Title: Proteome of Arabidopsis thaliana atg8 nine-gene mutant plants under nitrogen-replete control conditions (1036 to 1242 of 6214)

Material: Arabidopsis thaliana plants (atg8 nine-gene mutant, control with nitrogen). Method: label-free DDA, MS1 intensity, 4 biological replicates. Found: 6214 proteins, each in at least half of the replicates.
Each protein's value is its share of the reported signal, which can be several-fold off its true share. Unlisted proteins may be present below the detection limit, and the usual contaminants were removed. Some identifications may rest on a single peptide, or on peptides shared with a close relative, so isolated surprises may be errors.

RPL30B Large ribosomal subunit protein eL30y [Q8VZ19] | 0.015%
At5g14260 Uncharacterized protein At5g14260 [AT5G14260] | 0.015%
BCAT4 Methionine aminotransferase BCAT4 [Q9LE06] | 0.015%
ESM1 GDSL esterase/lipase ESM1 [Q9LJG3] | 0.015%
RPL29 Large ribosomal subunit protein uL29c [Q9FJP3] | 0.015%
BTF3 Basic transcription factor 3 [Q9SMW7] | 0.015%
UGP1 UTP--glucose-1-phosphate uridylyltransferase 1 [P57751] | 0.015%
At1g62020 Coatomer subunit alpha-1 [Q94A40] | 0.015%
At1g80480 plastid transcriptionally active 17 [AT1G80480] | 0.014%
ALEU Thiol protease aleurain [Q8H166] | 0.014%
At5g13030 SELENOPROTEIN O [AT5G13030] | 0.014%
AARE Acylamino-acid-releasing enzyme [Q84LM4] | 0.014%
At1g59960 NADP-dependent oxidoreductase domain-containing protein [AT1G59960] | 0.014%
MAM1 Methylthioalkylmalate synthase 1, chloroplastic [Q9FG67] | 0.014%
PBC1 Proteasome subunit beta type-3-A [Q9XI05] | 0.014%
At2g37690 phosphoribosylaminoimidazole carboxylase [AT2G37690] | 0.014%
IGMT4 Indole glucosinolate O-methyltransferase 4 [Q9LPU8] | 0.014%
REC2 Protein REDUCED CHLOROPLAST COVERAGE 2 [F4JKH6] | 0.014%
CHLP Geranylgeranyl diphosphate reductase, chloroplastic [Q9CA67] | 0.014%
NIT3 Nitrilase 3 [P46010] | 0.014%
NAGK Acetylglutamate kinase, chloroplastic [Q9SCL7] | 0.014%
CHI-B Basic endochitinase B [P19171] | 0.014%
LTA3 Dihydrolipoyllysine-residue acetyltransferase component 1 of pyruvate dehydrogenase complex, mitochondrial [Q0WQF7] | 0.014%
JOX2 Jasmonate-induced oxygenase 2 [Q9FFF6] | 0.014%
UGT74D1 UDP-glycosyltransferase 74D1 [Q9SKC5] | 0.014%
At3g12260 NADH dehydrogenase [ubiquinone] 1 alpha subcomplex subunit 6 [Q9LHI0] | 0.014%
SPP2 Probable sucrose-phosphatase 2 [Q9SJ66] | 0.014%
ECR1 NEDD8-activating enzyme E1 catalytic subunit [O65041] | 0.014%
PNSL5 Photosynthetic NDH subunit of lumenal location 5, chloroplastic [Q9ASS6] | 0.014%
PDIL2-3 Protein disulfide-isomerase 2-3 [O48773] | 0.014%
At1g68650 GDT1-like protein 5 [Q9SX28] | 0.014%
PDC2 Pyruvate decarboxylase 2 [Q9FFT4] | 0.014%
SCP2 Sterol carrier protein 2 [Q9FMN0] | 0.014%
JAL41 Jacalin-related lectin 41 [Q9FGC5] | 0.014%
STR16 Thiosulfate sulfurtransferase 16, chloroplastic [Q39129] | 0.014%
At2g27680 At2g27680/F15K20.22 [AT2G27680] | 0.014%
FOLD4 Bifunctional protein FolD 4, chloroplastic [O65271] | 0.014%
rps11 Small ribosomal subunit protein uS11c [P56802] | 0.014%
At4g17830 Acetylornithine deacetylase [Q9C5C4] | 0.014%
PATL3 Patellin-3 [Q56Z59] | 0.014%
EMB86 Alanine--tRNA ligase, chloroplastic/mitochondrial [Q9FFC7] | 0.014%
AOC4 Allene oxide cyclase 4, chloroplastic [Q93ZC5] | 0.014%
QCR7-1 Cytochrome b-c1 complex subunit 7-1, mitochondrial [Q9SUU5] | 0.014%
RPS27D Small ribosomal subunit protein eS27w [Q8L953] | 0.014%
At5g66420 AT5g66420/K1F13_7 [AT5G66420] | 0.014%
DEK3 DEK domain-containing chromatin-associated protein 3 [Q9SUA1] | 0.014%
BGAL1 Beta-galactosidase 1 [Q9SCW1] | 0.014%
SEC13B Protein transport protein SEC13 homolog B [O64740] | 0.014%
OVA6 Proline--tRNA ligase, chloroplastic/mitochondrial [Q9FYR6] | 0.014%
At2g21620 RESPONSIVE TO DESICCATION 2 [AT2G21620] | 0.014%
MSRB2 Peptide methionine sulfoxide reductase B2, chloroplastic [Q9C5C8] | 0.014%
At3g15450 Aluminum induced protein with YGL and LRDR motifs [AT3G15450] | 0.014%
PCNA Proliferating cellular nuclear antigen 1 [Q9M7Q7] | 0.014%
OST48 Dolichyl-diphosphooligosaccharide--protein glycosyltransferase 48 kDa subunit [Q944K2] | 0.014%
PIP Proline iminopeptidase [P93732] | 0.014%
At3g62360 Uncharacterized protein At3g62360 [AT3G62360] | 0.014%
ATPC1 ATP synthase gamma chain 1, chloroplastic [Q01908] | 0.014%
At5g66530 glucose-6-phosphate 1-epimerase [AT5G66530] | 0.014%
At3g49470 Nascent polypeptide-associated complex subunit alpha-like protein 2 [Q94JX9] | 0.014%
rps15 Small ribosomal subunit protein uS15c [P56805] | 0.014%
AT5G63620.1 hexenal response 2 | 0.014%
NAD-ME1 NAD-dependent malic enzyme 1, mitochondrial [Q9SIU0] | 0.014%
UEV1C Ubiquitin-conjugating enzyme E2 variant 1C [Q9SJ44] | 0.013%
HEME1 Uroporphyrinogen decarboxylase 1, chloroplastic [Q93ZB6] | 0.013%
VHA-D V-type proton ATPase subunit D [Q9XGM1] | 0.013%
RPS10 Small ribosomal subunit protein uS10c [Q9LK61] | 0.013%
SKU5 Monocopper oxidase-like protein SKU5 [Q9SU40] | 0.013%
PPC3-1.2 Probable protein phosphatase 2C 20 [Q9SIU8] | 0.013%
ERDJ3B DnaJ protein ERDJ3B [Q9LZK5] | 0.013%
At5g14910 AT5g14910/F2G14_30 [AT5G14910] | 0.013%
At5g48480 Uncharacterized protein At5g48480 [Q9LV66] | 0.013%
rpl14 Large ribosomal subunit protein uL14c [P56792] | 0.013%
At3g15260 Probable protein phosphatase 2C 39 [Q9LDA7] | 0.013%
HO1 Heme oxygenase 1, chloroplastic [O48782] | 0.013%
CLPC2 Chaperone protein ClpC2, chloroplastic [Q9SXJ7] | 0.013%
At1g73230 Nascent polypeptide-associated complex subunit beta [Q9CAT7] | 0.013%
PUB1 Probable ubiquitin conjugation factor E4 [Q9LF41] | 0.013%
PRP8A Pre-mRNA-processing-splicing factor 8A [Q9SSD2] | 0.013%
At2g44310 (thale cress) hypothetical protein [AT2G44310] | 0.013%
At5g45510 Probable disease resistance protein At5g45510 [Q8VZC7] | 0.013%
ABCI6 ABC transporter I family member 6, chloroplastic [Q9CAF5] | 0.013%
NTF2 Nuclear transport factor 2 [Q9FME2] | 0.013%
HDT2 Histone deacetylase HDT2 [Q56WH4] | 0.013%
AT1G15140.1 FERREDOXIN-NADP(+) OXIDOREDUCTASE -LIKE | 0.013%
GDPDL3 Glycerophosphodiester phosphodiesterase GDPDL3 [Q9SZ11] | 0.013%
RABC1 Ras-related protein RABC1 [O23657] | 0.013%
psbD Photosystem II D2 protein [P56761] | 0.013%
UGT74C1 UDP-glycosyltransferase 74C1 [Q9SKC1] | 0.013%
TL17 Thylakoid lumenal 17.4 kDa protein, chloroplastic [P81760] | 0.013%
At5g38830 Cysteine--tRNA ligase 2, cytoplasmic [B3LFA4] | 0.013%
RPS6A Small ribosomal subunit protein eS6z [O48549] | 0.013%
At4g29120 Probable 3-hydroxyisobutyrate dehydrogenase-like 1, mitochondrial [Q9SZE1] | 0.013%
CAMTA5 Calmodulin-binding transcription activator 5 [O23463] | 0.013%
GSDA Guanosine deaminase [Q94BU8] | 0.013%
HSK Homoserine kinase [Q8L7R2] | 0.013%
RPS25B Small ribosomal subunit protein eS25y [Q9SIK2] | 0.013%
HISN1A ATP phosphoribosyltransferase 1, chloroplastic [Q9S762] | 0.013%
NSF Vesicle-fusing ATPase [Q9M0Y8] | 0.013%
CPK3 Calcium-dependent protein kinase 3 [Q42479] | 0.013%
PYR4 Dihydroorotase, mitochondrial [O04904] | 0.013%
HXK1 Hexokinase-1 [Q42525] | 0.013%
PER23 Peroxidase 23 [O80912] | 0.013%
At3g17770 At3g17770 [AT3G17770] | 0.013%
At1g76140 Prolyl endopeptidase [AT1G76140] | 0.013%
AT3G52500.1 | 0.013%
NIA1 Nitrate reductase [NADH] 1 [P11832] | 0.013%
GNAT8 GCN5-related N-acetyltransferase 8 [Q9ZV06] | 0.013%
RBOHJ Putative respiratory burst oxidase homolog protein J [Q9LZU9] | 0.013%
At5g57330 glucose-6-phosphate 1-epimerase [AT5G57330] | 0.013%
CBBY CBBY-like protein [Q94K71] | 0.013%
TPL Protein TOPLESS [Q94AI7] | 0.013%
At1g31730 AP-4 complex subunit epsilon [Q8L7A9] | 0.013%
VLN4 Villin-4 [O65570] | 0.013%
AT1G45201.3 ARABIDOPSIS THALIANA TRIACYLGLYCEROL LIPASE-LIKE 1, triacylglycerol lipase-like 1 | 0.012%
CLPP3 ATP-dependent Clp protease proteolytic subunit 3, chloroplastic [Q9SXJ6] | 0.012%
AT5G38530.1 tryptophan synthase beta type 2 | 0.012%
RPL18 Large ribosomal subunit protein uL18c [Q9SX68] | 0.012%
At2g05830 Methylthioribose-1-phosphate isomerase [Q9ZUG4] | 0.012%
At1g11930 Pyridoxal phosphate homeostasis protein [AT1G11930] | 0.012%
NTF2A Nuclear transport factor 2A [Q9FZK4] | 0.012%
VCS Enhancer of mRNA-decapping protein 4 [Q9LTT8] | 0.012%
AHB2 Anaerobic nitrite reductase AHB2 [O24521] | 0.012%
UBP6 Ubiquitin carboxyl-terminal hydrolase 6 [Q949Y0] | 0.012%
BFRUCT4 Acid beta-fructofuranosidase 4, vacuolar [Q39041] | 0.012%
MCCA Methylcrotonoyl-CoA carboxylase subunit alpha, mitochondrial [Q42523] | 0.012%
PIP1-3 Aquaporin PIP1-3 [Q08733] | 0.012%
VIK Serine/threonine-protein kinase VIK [Q9XI87] | 0.012%
FER3 Ferritin-3, chloroplastic [Q9LYN2] | 0.012%
AT1G03230.1 secreted aspartic protease 1 | 0.012%
DEGP2 Protease Do-like 2, chloroplastic [O82261] | 0.012%
At4g22690 cytochrome P450, family 706, subfamily A, polypeptide 1 [AT4G22690] | 0.012%
IMDH3 3-isopropylmalate dehydrogenase 3, chloroplastic [Q9SA14] | 0.012%
IGMT5 Indole glucosinolate O-methyltransferase 5 [Q9SRD4] | 0.012%
At5g46580 Pentatricopeptide repeat-containing protein At5g46580, chloroplastic [Q9LS25] | 0.012%
RPL37A Large ribosomal subunit protein eL37z [Q8LFH7] | 0.012%
CSP2 Cold shock protein 2 [Q41188] | 0.012%
LFNR2 Ferredoxin--NADP reductase, leaf isozyme 2, chloroplastic [Q8W493] | 0.012%
STR18 Thiosulfate sulfurtransferase 18 [Q9FKW8] | 0.012%
TMN9 Transmembrane 9 superfamily member 9 [Q9C5N2] | 0.012%
OVA3 Glutamate--tRNA ligase, chloroplastic/mitochondrial [Q9FEA2] | 0.012%
CLPR4 ATP-dependent Clp protease proteolytic subunit-related protein 4, chloroplastic [Q8LB10] | 0.012%
GLB1 Nitrogen regulatory protein P-II homolog [Q9ZST4] | 0.012%
RAF1.1 Rubisco accumulation factor 1.1, chloroplastic [Q9LKR8] | 0.012%
At2g28720 Histone H2B.3 [Q9SI96] | 0.012%
At3g22850 (thale cress) hypothetical protein [AT3G22850] | 0.012%
At5g52840 Probable NADH dehydrogenase [ubiquinone] 1 alpha subcomplex subunit 5, mitochondrial [Q9FLX7] | 0.012%
At4g02580 NADH dehydrogenase [ubiquinone] flavoprotein 2, mitochondrial [O22769] | 0.012%
At1g62780 Dimethylallyl, adenosine tRNA methylthiotransferase [AT1G62780] | 0.012%
DCD Bifunctional D-cysteine desulfhydrase/1-aminocyclopropane-1-carboxylate deaminase, mitochondrial [F4HYF3] | 0.012%
BXL4 Beta-D-xylosidase 4 [Q9FLG1] | 0.012%
At1g66070 Eukaryotic translation initiation factor 3 subunit J [AT1G66070] | 0.012%
SR34A Serine/arginine-rich splicing factor SR34A [A2RVS6] | 0.012%
SUMO2 Small ubiquitin-related modifier 2 [Q9FLP6] | 0.012%
NBR1 Protein NBR1 homolog [Q9SB64] | 0.012%
At1g76010 Uncharacterized protein At1g76010 [AT1G76010] | 0.012%
UBP12 Ubiquitin C-terminal hydrolase 12 [Q9FPT1] | 0.012%
MES2 Methylesterase 2 [O80476] | 0.012%
MSRB3 Peptide methionine sulfoxide reductase B3 [Q9M0Z6] | 0.012%
AT3G19830.4 | 0.012%
BRR2A DExH-box ATP-dependent RNA helicase DExH12 [Q9SYP1] | 0.012%
At2g29340 Tropinone reductase homolog At2g29340 [F4IKM1] | 0.012%
RBP45C Polyadenylate-binding protein RBP45C [Q93W34] | 0.012%
RPL18AC Large ribosomal subunit protein eL20x [Q9LUD4] | 0.012%
At5g13980 Probable alpha-mannosidase At5g13980 [Q8LPJ3] | 0.012%
MTK Methylthioribose kinase [Q9C6D2] | 0.012%
RPS14B Small ribosomal subunit protein uS11y [Q9CAX6] | 0.012%
At3g17940 Aldose 1-epimerase [AT3G17940] | 0.012%
At2g20760 Clathrin light chain 1 [Q9SKU1] | 0.012%
PER39 Peroxidase 39 [Q9SUT2] | 0.012%
PP2AA2 Serine/threonine-protein phosphatase 2A 65 kDa regulatory subunit A beta isoform [Q38950] | 0.012%
GH3.17 Indole-3-acetic acid-amido synthetase GH3.17 [Q9FZ87] | 0.012%
CBR1 NADH--cytochrome b5 reductase 1 [Q9ZNT1] | 0.012%
At3g60450 Phosphoglycerate mutase family protein [AT3G60450] | 0.011%
At5g64460 Phosphoglycerate mutase-like protein 1 [Q9FGF0] | 0.011%
TSA1 Tryptophan synthase alpha chain, chloroplastic [Q42529] | 0.011%
KAS2 3-oxoacyl-[acyl-carrier-protein] synthase II, chloroplastic [Q9C9P4] | 0.011%
At5g58490 NAD-dependent epimerase/dehydratase domain-containing protein [AT5G58490] | 0.011%
ARA1 L-arabinokinase [O23461] | 0.011%
FMT Clustered mitochondria protein [F4J5S1] | 0.011%
LOX1 Linoleate 9S-lipoxygenase 1 [Q06327] | 0.011%
At4g39280 Phenylalanine--tRNA ligase alpha subunit, cytoplasmic [Q9T034] | 0.011%
At5g65750 2-oxoglutarate dehydrogenase, E1 component [AT5G65750] | 0.011%
UBP14 Ubiquitin carboxyl-terminal hydrolase 14 [Q8L6Y1] | 0.011%
BCCP1 Biotin carboxyl carrier protein of acetyl-CoA carboxylase 1, chloroplastic [Q42533] | 0.011%
WDR12 Ribosome biogenesis protein WDR12 homolog [Q9LF27] | 0.011%
UGD4 UDP-glucose 6-dehydrogenase 4 [Q9FM01] | 0.011%
At5g47190 Large ribosomal subunit protein bL19cy [Q8RXX5] | 0.011%
PATL1 Patellin-1 [Q56WK6] | 0.011%
SBT1.7 Subtilisin-like protease SBT1.7 [O65351] | 0.011%
PURA1 Transcription factor Pur-alpha 1 [Q9SKZ1] | 0.011%
AHA1 ATPase 1, plasma membrane-type [P20649] | 0.011%
CDA1 Cytidine deaminase 1 [O65896] | 0.011%
RPS15AD Small ribosomal subunit protein uS8x [Q9LX88] | 0.011%
RHM2 Trifunctional UDP-glucose 4,6-dehydratase/UDP-4-keto-6-deoxy-D-glucose 3,5-epimerase/UDP-4-keto-L-rhamnose-reductase RHM2 [Q9LPG6] | 0.011%
At5g44720 (thale cress) hypothetical protein [AT5G44720] | 0.011%
AT1G56050.1 | 0.011%
RPL14A Large ribosomal subunit protein eL14z [Q9SIM4] | 0.011%
SKP1A SKP1-like protein 1A [Q39255] | 0.011%
At1g75280 Isoflavone reductase homolog P3 [P52577] | 0.011%
ARGAH2 Arginase 2, chloroplastic/mitochondrial [Q9ZPF5] | 0.011%
At5g36230 ARM repeat superfamily protein [AT5G36230] | 0.011%
At1g56110 homolog of nucleolar protein NOP56 [AT1G56110] | 0.011%
GSTU17 Glutathione S-transferase U17 [Q9FUS8] | 0.011%
TIP1-1 Aquaporin TIP1-1 [P25818] | 0.011%
FYPP3 Phytochrome-associated serine/threonine-protein phosphatase 3 [Q9LHE7] | 0.011%
CLPT2 ATP-dependent Clp protease ATP-binding subunit CLPT2, chloroplastic [Q8GW78] | 0.011%
EDD1 Glycine--tRNA ligase, chloroplastic/mitochondrial 2 [Q8L785] | 0.011%